Title: creatine kinase (BAG5), Macaca fascicularis

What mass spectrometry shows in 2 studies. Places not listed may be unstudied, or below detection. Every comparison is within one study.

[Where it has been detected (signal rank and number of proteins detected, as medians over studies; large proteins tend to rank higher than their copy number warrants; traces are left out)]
- cerebral cortex	#10 of 5300 (1 study)
- spinal cord	#23 of 5200 (1 study)
- sperm	#1000 of 1500 (1 study)